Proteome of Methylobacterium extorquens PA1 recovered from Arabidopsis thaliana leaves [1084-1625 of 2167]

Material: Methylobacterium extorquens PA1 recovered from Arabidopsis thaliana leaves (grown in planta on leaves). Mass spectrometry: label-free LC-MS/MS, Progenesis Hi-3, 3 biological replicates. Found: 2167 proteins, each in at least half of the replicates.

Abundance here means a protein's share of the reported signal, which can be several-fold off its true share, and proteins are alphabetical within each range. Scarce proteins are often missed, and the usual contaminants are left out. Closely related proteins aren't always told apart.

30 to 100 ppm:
- Serine--glyoxylate aminotransferase (AGT1)
- Eukaryotic aspartyl protease family protein (AT1G03220.1)
- Probable histone H2AXb (At1g54690)
- SKU5 similar 5 (At1g76160)
- EP1-like glycoprotein 3 (At1g78850)
- Bifunctional inhibitor/lipid-transfer protein/seed storage 2S albumin superfamily protein (AT2G10940)
- Defensin-like protein 204 (At3g05727)
- Lectin-like protein At3g16530 (At3g16530)
- Galactose mutarotase-like superfamily protein (AT3G47800.1)
- Uncharacterized protein At4g15545 (At4g15545)
- Bifunctional inhibitor/lipid-transfer protein/seed storage 2S albumin superfamily protein (AT4G22513)
- GDSL esterase/lipase At4g30140 (At4g30140)
- ATP synthase gamma chain 1, chloroplastic (ATPC1)
- Beta-amylase 3, chloroplastic (BAM3)
- Glucan endo-1,3-beta-glucosidase, acidic isoform (BG2)
- Calcium sensing receptor, chloroplastic (CAS)
- Chloroplast stem-loop binding protein of 41 kDa b, chloroplastic (CSP41B)
- Protein DELETION OF SUV3 SUPPRESSOR 1(I) (DSS1(I))
- Glyceraldehyde-3-phosphate dehydrogenase GAPA1, chloroplastic (GAPA1)
- Inactive GDSL esterase/lipase-like protein 23 (GLL23)
- Protein HHL1, chloroplastic (HHL1)
- Glycerate dehydrogenase HPR, peroxisomal (HPR)
- Translation initiation factor IF3-2, chloroplastic (IF3-2)
- Kunitz trypsin inhibitor 5 (KTI5)
- Elongation factor 2 (LOS1)
- Light-harvesting complex-like protein OHP2, chloroplastic (OHP2)
- Peroxidase 12 (PER12)
- Cytochrome f (petA)
- PsbP-like protein 1, chloroplastic (PPL1)
- Photosystem I P700 chlorophyll a apoprotein A2 (psaB)
- Photosystem I iron-sulfur center (psaC)
- Photosystem I reaction center subunit IV A, chloroplastic (PSAE1)
- Photosystem I reaction center subunit psaK, chloroplastic (PSAK)
- Photosystem II protein D1 (psbA)
- Photosystem II CP47 reaction center protein (psbB)
- Oxygen-evolving enhancer protein 1-1, chloroplastic (PSBO1/PSBO2)
- Oxygen-evolving enhancer protein 2-1, chloroplastic (PSBP1)
- Glycine-rich RNA-binding protein 8 (RBG8)
- Subtilisin-like protease SBT1.7 (SBT1.7)
- Thylakoid lumenal 29 kDa protein, chloroplastic (TL29)
- hypothetical protein (WP_003596249.1)
- peptide chain release factor 3 (WP_003596251.1)
- preprotein translocase subunit SecY (WP_003597124.1)
- DUF5076 domain-containing protein (WP_003597452.1)
- DNA-binding response regulator (WP_003597598.1)
- 3',5'-cyclic-nucleotide phosphodiesterase (WP_003597646.1)
- phosphoenolpyruvate synthase regulatory protein (WP_003597705.1)
- pyridoxal kinase (WP_003597787.1)
- hypothetical protein (WP_003597964.1)
- exopolyphosphatase (WP_003598026.1)
- 1-deoxy-D-xylulose-5-phosphate reductoisomerase (WP_003598048.1)
- CoA-binding protein (WP_003598108.1)
- NADH:ubiquinone oxidoreductase subunit J (WP_003598184.1)
- hypothetical protein (WP_003599068.1)
- (2Fe-2S)-binding protein (WP_003599579.1)
- two-component system response regulator (WP_003599942.1)
- peptidase (WP_003599951.1)
- acyl carrier protein (WP_003599981.1)
- 2-dehydropantoate 2-reductase (WP_003600053.1)
- hypothetical protein (WP_003600093.1)
- arabinose ABC transporter permease (WP_003600117.1)
- nitrogen regulation protein NR(I) (WP_003600273.1)
- PAS domain-containing sensor histidine kinase (WP_003600275.1)
- glutamine synthetase (WP_003600521.1)
- cell division ATP-binding protein FtsE (WP_003600594.1)
- glutamate 5-kinase (WP_003600598.1)
- 3',5'-cyclic-nucleotide phosphodiesterase (WP_003600629.1)
- hypothetical protein (WP_003600694.1)
- DUF3072 domain-containing protein (WP_003600718.1)
- large-conductance mechanosensitive channel (WP_003600729.1)
- bifunctional uridylyltransferase/uridylyl-removing protein (WP_003600762.1)
- hypothetical protein (WP_003600805.1)
- BolA family transcriptional regulator (WP_003600939.1)
- uracil phosphoribosyltransferase (WP_003601209.1)
- protein-export membrane protein SecF (WP_003601299.1)
- two-component system response regulator (WP_003601316.1)
- DNA-binding response regulator (WP_003601479.1)
- peptidoglycan-associated lipoprotein (WP_003601510.1)
- hopanoid biosynthesis associated radical SAM protein HpnJ (WP_003601712.1)
- hopanoid biosynthesis associated radical SAM protein HpnH (WP_003601722.1)
- hypothetical protein (WP_003601858.1)
- type I secretion protein (WP_003601869.1)
- 5-aminolevulinate synthase (WP_003601960.1)
- hypothetical protein (WP_003601964.1)
- enoyl-CoA hydratase (WP_003602251.1)
- glycosyl transferase family 1 (WP_003602407.1)
- 3-methyl-2-oxobutanoate hydroxymethyltransferase (WP_003602574.1)
- oxalyl-CoA decarboxylase (WP_003602643.1)
- protein TolR (WP_003602685.1)
- 50S ribosomal protein L21 (WP_003603091.1)
- hypothetical protein (WP_003603193.1)
- hypothetical protein (WP_003603222.1)
- hypothetical protein (WP_003603430.1)
- phytoene desaturase (WP_003603441.1)
- penicillin-binding protein 1A (WP_003603464.1)
- histidine triad (HIT) protein (WP_003603554.1)
- transcriptional regulator (WP_003603570.1)
- XRE family transcriptional regulator (WP_003603578.1)
- hypothetical protein (WP_003603680.1)
- (2Fe-2S)-binding protein (WP_003603744.1)
- GTP cyclohydrolase I (WP_003603913.1)
- hypothetical protein (WP_003604000.1)
- hypothetical protein (WP_003604008.1)
- ABC transporter (WP_003604446.1)
- polyhydroxyalkanoate depolymerase intracellular (WP_003604518.1)
- adenine phosphoribosyltransferase (WP_003604529.1)
- hypothetical protein (WP_003604644.1)
- glucose-6-phosphate dehydrogenase (WP_003604958.1)
- amino acid permease (WP_003605217.1)
- AMP nucleosidase (WP_003605238.1)
- hypothetical protein (WP_003605391.1)
- riboflavin synthase subunit alpha (WP_003605618.1)
- transcription antitermination factor NusB (WP_003605627.1)
- D-3-phosphoglycerate dehydrogenase (WP_003605631.1)
- WP_003605735.1
- hypothetical protein (WP_003605770.1)
- HPr kinase (WP_003606019.1)
- hypothetical protein (WP_003606160.1)
- hypothetical protein (WP_003606427.1)
- DNA-binding response regulator (WP_003606557.1)
- hypothetical protein (WP_004446306.1)
- alpha/beta hydrolase (WP_004446355.1)
- cysteine desulfurase (WP_004446367.1)
- hypothetical protein (WP_004446373.1)
- formamidase (WP_004446573.1)
- transcriptional regulator MntR (WP_004446662.1)
- hypothetical protein (WP_004446666.1)
- hypothetical protein (WP_004446832.1)
- gluconolaconase (WP_012251841.1)
- lactate dehydrogenase (WP_012251859.1)
- WP_012251892.1
- N-(5'-phosphoribosyl)anthranilate isomerase (WP_012251997.1)
- hypothetical protein (WP_012252003.1)
- hypothetical protein (WP_012252071.1)
- peptidase M32 (WP_012252088.1)
- pseudouridine synthase (WP_012252090.1)
- pyridoxamine 5'-phosphate oxidase (WP_012252097.1)
- hypothetical protein (WP_012252118.1)
- glutamine-synthetase adenylyltransferase (WP_012252131.1)
- prephenate dehydratase (WP_012252143.1)
- AMP-dependent synthetase (WP_012252148.1)
- hypothetical protein (WP_012252165.1)
- 2'-deoxycytidine 5'-triphosphate deaminase (WP_012252170.1)
- molybdenum cofactor biosynthesis protein (WP_012252172.1)
- multidrug ABC transporter ATP-binding protein (WP_012252178.1)
- hypothetical protein (WP_012252188.1)
- ethanolamine utilization protein EutM (WP_012252198.1)
- extensin (WP_012252206.1)
- hypothetical protein (WP_012252215.1)
- hypothetical protein (WP_012252237.1)
- mandelate racemase (WP_012252244.1)
- acetate kinase (WP_012252334.1)
- phosphoketolase (WP_012252337.1)
- thiazole synthase (WP_012252366.1)
- gluconolactonase (WP_012252375.1)
- phosphoserine aminotransferase (WP_012252410.1)
- phosphoglycerate dehydrogenase (WP_012252411.1)
- hypothetical protein (WP_012252418.1)
- coproporphyrinogen III oxidase (WP_012252421.1)
- flagellin (WP_012252425.1)
- dihydrodipicolinate synthase family protein (WP_012252438.1)
- chromosome segregation ATPase (WP_012252455.1)
- glycerol-3-phosphate dehydrogenase (WP_012252468.1)
- tRNA N6-adenosine(37)-threonylcarbamoyltransferase complex transferase subunit TsaD (WP_012252470.1)
- ABC transporter (WP_012252609.1)
- hypothetical protein (WP_012252616.1)
- nicotinate-nucleotide--dimethylbenzimidazole phosphoribosyltransferase (WP_012252624.1)
- phosphatidylethanolamine-binding protein (WP_012252662.1)
- Holliday junction DNA helicase RuvA (WP_012252665.1)
- hypothetical protein (WP_012252668.1)
- pyridine nucleotide-disulfide oxidoreductase (WP_012252672.1)
- amino acid decarboxylase (WP_012252687.1)
- histidine kinase (WP_012252692.1)
- short-chain dehydrogenase (WP_012252711.1)
- hypothetical protein (WP_012252717.1)
- DNA topoisomerase IV subunit A (WP_012252739.1)
- hypothetical protein (WP_012252741.1)
- xanthine dehydrogenase accessory factor (WP_012252742.1)
- ribonucleotide-diphosphate reductase subunit alpha (WP_012252767.1)
- multidrug transporter (WP_012252797.1)
- MexE family multidrug efflux RND transporter periplasmic adaptor subunit (WP_012252802.1)
- ATP-binding protein (WP_012252868.1)
- 7-carboxy-7-deazaguanine synthase (WP_012252870.1)
- histidine kinase (WP_012252882.1)
- hemolysin secretion protein D (WP_012252885.1)
- methylmalonate-semialdehyde dehydrogenase (acylating) (WP_012252916.1) from Methylobacterium extorquens
- hypothetical protein (WP_012252960.1)
- signal transduction histidine kinase (WP_012252962.1)
- hypothetical protein (WP_012253000.1)
- precorrin-8X methylmutase (WP_012253060.1)
- cobalamin biosynthesis protein CobW (WP_012253064.1)
- hypothetical protein (WP_012253082.1)
- sulfurtransferase (WP_012253090.1)
- haloacid dehalogenase (WP_012253113.1)
- lipid kinase (WP_012253169.1)
- hypothetical protein (WP_012253171.1)
- hypothetical protein (WP_012253189.1)
- histidinol-phosphate transaminase (WP_012253191.1)
- methionine synthase (WP_012253198.1)
- glycosyl transferase (WP_012253213.1)
- phenylalanine--tRNA ligase subunit alpha (WP_012253217.1)
- zinc chelation protein SecC (WP_012253219.1)
- nitrate ABC transporter substrate-binding protein (WP_012253309.1)
- ABC transporter (WP_012253325.1)
- 1-acyl-sn-glycerol-3-phosphate acyltransferase (WP_012253334.1)
- thiol reductase thioredoxin (WP_012253345.1)
- rhodanese (WP_012253346.1)
- alpha/beta hydrolase (WP_012253355.1)
- diaminopimelate decarboxylase (WP_012253356.1)
- phosphoenolpyruvate carboxylase (WP_012253366.1)
- dihydroneopterin aldolase (WP_012253373.1)
- coenzyme PQQ synthesis protein E (WP_012253377.1)
- hypothetical protein (WP_012253392.1)
- hypothetical protein (WP_012253394.1)
- hypothetical protein (WP_012253398.1)
- hypothetical protein (WP_012253408.1)
- DNA polymerase III subunit gamma/tau (WP_012253409.1)
- hypothetical protein (WP_012253417.1)
- molybdopterin oxidoreductase (WP_012253478.1)
- hypothetical protein (WP_012253488.1)
- 8-amino-7-oxononanoate synthase (WP_012253490.1)
- type I polyketide synthase (WP_012253491.1)
- UDP-glucose 6-dehydrogenase (WP_012253492.1) from Methylobacterium extorquens
- hypothetical protein (WP_012253503.1)
- peptidase M48 (WP_012253541.1)
- glycogen phosphorylase (WP_012253549.1)
- NAD-dependent dehydratase (WP_012253555.1)
- metal-binding protein (WP_012253569.1)
- 3-oxoacyl-ACP synthase (WP_012253571.1)
- MerR family transcriptional regulator (WP_012253572.1)
- phosphoribosylglycinamide formyltransferase (WP_012253575.1)
- zinc metalloprotease (WP_012253585.1)
- dihydroorotate dehydrogenase (WP_012253604.1)
- haloacid dehalogenase (WP_012253637.1)
- hypothetical protein (WP_012253656.1)
- transglutaminase (WP_012253670.1)
- phosphoadenosine phosphosulfate reductase (WP_012253686.1)
- glutathione-dependent reductase (WP_012253699.1)
- WP_012253718.1
- RNA pyrophosphohydrolase (WP_012253726.1)
- glutathione-disulfide reductase (WP_012253740.1)
- flavin reductase (WP_012253755.1)
- isoleucine--tRNA ligase (WP_012253764.1)
- hypothetical protein (WP_012253766.1)
- zinc protease (WP_012253767.1)
- D-cysteine desulfhydrase (WP_012253791.1)
- bifunctional ADP-dependent (S)-NAD(P)H-hydrate dehydratase/NAD(P)H-hydrate epimerase (WP_012253804.1)
- NAD(P)-dependent oxidoreductase (WP_012253812.1)
- magnesium chelatase ATPase subunit I (WP_012253920.1)
- glucose-6-phosphate 1-dehydrogenase (WP_012253935.1)
- capsular polysaccharide biosynthesis protein (WP_012253947.1)
- YARHG domain-containing protein (WP_012253954.1)
- hypothetical protein (WP_012253964.1)
- DEAD/DEAH box helicase (WP_012253975.1)
- aspartate aminotransferase (WP_012253982.1)
- signal transduction histidine kinase (WP_012253994.1)
- hypothetical protein (WP_012254004.1)
- transglutaminase (WP_012254005.1)
- aldose 1-epimerase (WP_012254006.1)
- nicotinate-nucleotide diphosphorylase (carboxylating) (WP_012254024.1)
- phosphoserine phosphatase (WP_012254033.1)
- hypothetical protein (WP_012254040.1)
- hypothetical protein (WP_012254048.1)
- xylose isomerase (WP_012254059.1)
- glycosyl transferase family 1 (WP_012254060.1)
- GlcNAc-PI de-N-acetylase (WP_012254061.1)
- tRNA pseudouridine(55) synthase (WP_012254070.1)
- hypothetical protein (WP_012254077.1)
- phytoene desaturase (WP_012254099.1)
- O-methyltransferase (WP_012254101.1)
- HlyD family type I secretion periplasmic adaptor subunit (WP_012254109.1)
- oligoendopeptidase F (WP_012254118.1)
- ABC transporter ATP-binding protein (WP_012254121.1)
- hypothetical protein (WP_012254127.1)
- 3-deoxy-8-phosphooctulonate synthase (WP_012254140.1)
- endo-1,3-beta-glucanase (WP_012254148.1)
- competence damage-inducible protein A (WP_012254168.1)
- WP_012254173.1
- hypothetical protein (WP_012254177.1)
- transcriptional regulator (WP_012254186.1)
- chemotaxis response regulator protein-glutamate methylesterase (WP_012254187.1)
- hybrid sensor histidine kinase/response regulator (WP_012254189.1)
- molybdopterin molybdenumtransferase MoeA (WP_012254195.1)
- polyphenol oxidase (WP_012254223.1)
- transcriptional regulator (WP_012254273.1)
- thymidine phosphorylase (WP_012254292.1)
- cytidine deaminase (WP_012254295.1)
- tyrosine--tRNA ligase (WP_012254311.1)
- cold-shock protein (WP_012254331.1)
- SlyX family protein (WP_012254353.1)
- lytic transglycosylase (WP_012254368.1)
- hypothetical protein (WP_012254379.1)
- aminotransferase (WP_012254402.1)
- hypothetical protein (WP_012254408.1)
- glycine--tRNA ligase subunit alpha (WP_012254409.1)
- peptidase S49 (WP_012254414.1)
- polyprenyl synthetase (WP_012254417.1)
- Nrd protein (WP_012254423.1)
- threonine aldolase (WP_012254427.1)
- plasmid stabilization protein (WP_012254441.1)
- elongation factor 3 (WP_012254470.1)
- tRNA threonylcarbamoyladenosine biosynthesis protein TsaB (WP_012254480.1)
- cobaltochelatase subunit CobT (WP_012254507.1)
- hypothetical protein (WP_012254514.1)
- hypothetical protein (WP_012254523.1)
- peptidase M16 (WP_012254526.1)
- threonine synthase (WP_012254527.1)
- hypothetical protein (WP_012254529.1)
- formate dehydrogenase accessory protein FdhD (WP_012254535.1)
- hypothetical protein (WP_012254541.1)
- UDP-glucose 4-epimerase GalE (WP_012254543.1)
- glutaredoxin 3 (WP_012254546.1)
- peptide-methionine (S)-S-oxide reductase (WP_012254550.1)
- haloacid dehalogenase (WP_012254565.1)
- DNA topoisomerase I (WP_012254575.1)
- dihydroorotase (WP_012254579.1)
- hypothetical protein (WP_012254601.1)
- ABC transporter substrate-binding protein (WP_012254605.1)
- sporulation protein (WP_012254650.1)
- beta-hexosaminidase (WP_012254651.1)
- aliphatic sulfonate ABC transporter ATP-binding protein (WP_012254658.1)
- IMP dehydrogenase (WP_012254665.1)
- 23S rRNA methyltransferase (WP_012254681.1)
- hypothetical protein (WP_012254700.1)
- sugar transporter (WP_012254703.1) from Methylobacterium extorquens
- ABC transporter substrate-binding protein (WP_012254723.1)
- NAD-dependent dehydratase (WP_012254789.1)
- membrane protein (WP_012254827.1)
- enoyl-CoA hydratase (WP_012254831.1)
- short chain dehydrogenase (WP_012254833.1)
- short-chain dehydrogenase (WP_012254845.1)
- hypothetical protein (WP_012254850.1)
- dimethyl sulfone monooxygenase SfnG (WP_012254879.1)
- molybdopterin dehydrogenase (WP_012254882.1)
- xanthine dehydrogenase (WP_012254883.1)
- NAD(P)-dependent oxidoreductase (WP_012254903.1)
- NAD(P)-dependent oxidoreductase (WP_012254924.1)
- UDP-N-acetyl glucosamine 2-epimerase (WP_012254926.1)
- N-acetyltransferase GCN5 (WP_012254970.1)
- pyrroline-5-carboxylate reductase (WP_012254974.1)
- hypothetical protein (WP_012255003.1)
- choloylglycine hydrolase (WP_012255017.1)
- RNA-binding protein S4 (WP_012255056.1)
- fluoroacetate dehalogenase (WP_012255062.1)
- hypothetical protein (WP_012255078.1)
- patatin (WP_012255100.1)
- ubiquinone biosynthesis protein UbiB (WP_012255110.1)
- oxidoreductase (WP_012255111.1)
- MBL fold metallo-hydrolase (WP_012255112.1)
- hypothetical protein (WP_012255120.1)
- haloacid dehalogenase (WP_012255155.1)
- 2'-5' RNA ligase (WP_012255159.1)
- glutathione S-transferase (WP_012255178.1)
- NAD(+) synthase (WP_012255187.1)
- serine hydrolase (WP_012255199.1)
- acetylornithine transaminase (WP_012255222.1)
- acyl-CoA dehydrogenase (WP_012255247.1)
- circadian clock protein KaiB (WP_012255251.1)
- circadian clock protein KaiB (WP_012255252.1)
- circadian clock protein KaiC (WP_012255253.1)
- hypothetical protein (WP_012255260.1)
- phosphoglucomutase (WP_012255266.1)
- MxaA protein (WP_012255283.1)
- hypothetical protein (WP_012255290.1)
- hypothetical protein (WP_012255294.1)
- transcription-repair coupling factor (WP_012255295.1)
- LuxR family transcriptional regulator (WP_012255313.1)
- XRE family transcriptional regulator (WP_012255316.1)
- DNA-binding response regulator (WP_012255340.1)
- WP_012255347.1
- enoyl-CoA hydratase (WP_012255352.1)
- hypothetical protein (WP_012255354.1)
- cystathionine beta-lyase (WP_012255364.1)
- acyl-CoA dehydrogenase (WP_012255378.1)
- alpha/beta hydrolase (WP_012255379.1)
- pyridoxamine 5'-phosphate oxidase (WP_012255403.1)
- RNA methyltransferase (WP_012255418.1)
- TetR family transcriptional regulator (WP_012255444.1)
- TetR family transcriptional regulator (WP_012255459.1)
- ABC transporter (WP_012255471.1)
- serine hydrolase (WP_012255498.1)
- hypothetical protein (WP_012255507.1)
- patatin (WP_012255511.1)
- hypothetical protein (WP_012255513.1)
- bifunctional folylpolyglutamate synthase/dihydrofolate synthase (WP_012255530.1)
- XRE family transcriptional regulator (WP_012255550.1)
- thiamine phosphate synthase (WP_012255552.1)
- 50S ribosomal protein L11 methyltransferase (WP_012255560.1)
- hypothetical protein (WP_012255567.1)
- hypothetical protein (WP_012255584.1)
- hypothetical protein (WP_012255598.1)
- histidine kinase (WP_012255601.1)
- phosphoenolpyruvate carboxylase (WP_012255605.1)
- NADPH:quinone oxidoreductase (WP_012255613.1)
- GntR family transcriptional regulator (WP_012255705.1)
- anthranilate synthase component I (WP_012255721.1)
- glutamine amidotransferase (WP_012255723.1)
- cyclic pyranopterin monophosphate synthase accessory protein (WP_012255726.1)
- valine--tRNA ligase (WP_012255745.1)
- NAD(P)H-hydrate dehydratase (WP_012255757.1)
- hypothetical protein (WP_012255767.1)
- hypothetical protein (WP_012255787.1)
- S-adenosyl-L-methionine (SAM)-dependent methyltransferase PhcB (WP_012255795.1)
- thiol:disulfide oxidoreductase (WP_012255801.1)
- Holliday junction DNA helicase RuvB (WP_012255808.1)
- MucR family transcriptional regulator (WP_012255811.1)
- anion permease (WP_012255822.1)
- mannose-1-phosphate guanylyltransferase/mannose-6-phosphate isomerase (WP_012255827.1)
- hypothetical protein (WP_012255835.1)
- light-independent protochlorophyllide reductase subunit N (WP_012255848.1)
- transcriptional regulator PpsR (WP_012255851.1)
- glutathionine S-transferase (WP_012255893.1)
- hypothetical protein (WP_012255899.1)
- cystathionine beta-lyase (WP_015822000.1)
- molybdenum cofactor biosynthesis protein MoaE (WP_015822121.1)
- metallophosphoesterase (WP_015822804.1)
- transcriptional regulator (WP_015822915.1)
- hypothetical protein (WP_015822994.1)
- hypothetical protein (WP_015823996.1) from Methylobacterium extorquens
- preprotein translocase subunit SecE (WP_015824155.1)
- phosphate ABC transporter, permease protein PstA (WP_015824741.1)
- hypothetical protein (WP_015950690.1)
- hypothetical protein (WP_015951333.1)
- ABC transporter ATP-binding protein (WP_015952230.1)
- hypothetical protein (WP_015952420.1)
- heat-shock protein (WP_042508643.1)
- hypothetical protein (WP_042508656.1)
- hypothetical protein (WP_042508662.1)
- NAD-dependent dehydratase (WP_042508675.1)
- dehydratase (WP_042508676.1)
- hypothetical protein (WP_042508685.1)
- methyltransferase type 11 (WP_042508691.1)
- glycine dehydrogenase (aminomethyl-transferring) (WP_042508705.1)
- hypothetical protein (WP_042508713.1)
- molybdenum cofactor biosynthesis protein (WP_042508717.1)
- gamma-glutamyltransferase (WP_042508722.1)
- elongation factor 4 (WP_042508745.1)
- hypothetical protein (WP_042508765.1)
- hypothetical protein (WP_042508769.1)
- glucose-6-phosphate dehydrogenase (WP_042508775.1)
- energy transducer TonB (WP_042508780.1)
- alpha/beta hydrolase (WP_042508781.1)
- BMP family ABC transporter substrate-binding protein (WP_042508788.1)
- hemolysin (WP_042508823.1)
- methyltransferase (WP_042508830.1)
- hypothetical protein (WP_042508860.1) from Methylobacterium extorquens
- MFS transporter (WP_042508880.1)
- lysine--tRNA ligase (WP_042508884.1)
- hypothetical protein (WP_042508891.1)
- hypothetical protein (WP_042508965.1)
- excinuclease ABC subunit A (WP_042508978.1)
- hypothetical protein (WP_042508985.1)
- acriflavin resistance protein (WP_042509023.1)
- WP_042509037.1
- short-chain dehydrogenase (WP_042509044.1)
- hypothetical protein (WP_042509045.1)
- histidine kinase (WP_042509046.1)
- hypothetical protein (WP_042509056.1)
- FkbM family methyltransferase (WP_042509097.1)
- NAD-dependent epimerase (WP_042509141.1)
- NUDIX hydrolase (WP_042509156.1)
- hypothetical protein (WP_042509157.1)
- 3-dehydroquinate synthase (WP_042509158.1)
- hypothetical protein (WP_042509165.1)
- hypothetical protein (WP_042509199.1)
- hydroxyneurosporene synthase (WP_042509203.1)
- acetoin utilization protein (WP_042509209.1)
- TonB-dependent receptor (WP_042509248.1)
- aspartate ammonia-lyase (WP_042509253.1)
- phosphoglycerate mutase (WP_042509270.1)
- acyl-[acyl-carrier-protein]--UDP-N-acetylglucosamine O-acyltransferase (WP_042509274.1)
- K2C4_HUMAN KERATIN, TYPE II CYTOSKELETAL 4 (CYTOK (ZZ_FGCZCont0024)
- K1CN_HUMAN KERATIN, TYPE I CYTOSKELETAL 14 (CYTOK (ZZ_FGCZCont0187)
- K2CF_HUMAN KERATIN, TYPE II CYTOSKELETAL 6F (CYT (ZZ_FGCZCont0233)

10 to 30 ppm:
- unknown protein (At5g02160)
- Cysteine-rich repeat secretory protein 38 (CRRSP38)
- Peptidyl-prolyl cis-trans isomerase CYP19-1 (CYP19-1)
- 3-ketoacyl-CoA thiolase 2, peroxisomal (PED1)
- Myrosinase 1 (TGG1)
- hypothetical protein (WP_003598605.1)
- cyclic nucleotide-binding protein (WP_003598615.1)
- urease subunit alpha (WP_003600226.1)
- flagellar protein FlbT (WP_003600422.1)
- MFS transporter (WP_003600588.1)
- 2-alkenal reductase (WP_003600917.1)
- septum site-determining protein MinD (WP_003602600.1)
- 6-carboxy-5,6,7,8-tetrahydropterin synthase (WP_003604191.1)
- transcriptional regulator (WP_003604303.1)
- MarR family transcriptional regulator (WP_003605378.1)
- hypothetical protein (WP_003607557.1)
- integration host factor subunit beta (WP_012251998.1)
- acetylornithine deacetylase (WP_012252168.1)
- arginase (WP_012252319.1)
- hypothetical protein (WP_012252344.1)
- glutamate--cysteine ligase (WP_012252615.1)
- branched chain amino acid ABC transporter substrate-binding protein (WP_012252740.1)
- hypothetical protein (WP_012253079.1)
- shikimate dehydrogenase (WP_012253105.1)
- acid phosphatase (WP_012253172.1)
- hypothetical protein (WP_012253357.1)
- arsenate reductase (glutaredoxin) (WP_012253456.1)
- squalene synthase HpnD (WP_012253487.1)
- diguanylate cyclase (WP_012253553.1)
- SpoVR family protein (WP_012253574.1)
- FAD-binding monooxygenase (WP_012253662.1)
- iron-sulfur cluster assembly scaffold protein (WP_012253710.1)
- fructokinase (WP_012253762.1)
- glutathione S-transferase (WP_012253993.1)
- 4Fe-4S ferredoxin (WP_012254003.1)
- hypothetical protein (WP_012254055.1)
- hypothetical protein (WP_012254119.1)
- short-chain dehydrogenase (WP_012254159.1)
- dehydrogenase (WP_012254167.1)
- ABC transporter permease (WP_012254216.1)
- hypothetical protein (WP_012254270.1)
- acylphosphatase (WP_012254322.1)
- hybrid sensor histidine kinase/response regulator (WP_012254440.1)
- hypothetical protein (WP_012254488.1)
- uroporphyrin-III C-methyltransferase (WP_012254501.1)
- signal transduction histidine kinase (WP_012254549.1)
- aspartate carbamoyltransferase (WP_012254578.1)
- DSBA oxidoreductase (WP_012254608.1)
- methyltransferase type 12 (WP_012254618.1)
- Crp/Fnr family transcriptional regulator (WP_012254735.1)
- glucose-1-phosphate thymidylyltransferase (WP_012254904.1) from Methylobacterium extorquens
- siderophore biosynthesis protein IucA (WP_012254967.1)
- MucR family transcriptional regulator (WP_012254986.1)
- RND transporter MFP subunit (WP_012255103.1)
- hypothetical protein (WP_012255438.1)
- 3-oxoacyl-ACP reductase (WP_012255473.1)
- WP_012255690.1
- malonyl-CoA decarboxylase (WP_012255774.1)
- hypothetical protein (WP_012752885.1)
- Zn-dependent hydrolase (WP_015821898.1)
- hypothetical protein (WP_041929002.1)
- nitroreductase (WP_042508834.1)
- hypothetical protein (WP_042508836.1)
- nicotinamidase (WP_042508980.1)
- peptide synthetase (WP_042508988.1)
- ABC transporter ATP-binding protein (WP_042509131.1)
- amidase (WP_042509132.1)
- mechanosensitive ion channel protein MscS (WP_042509277.1)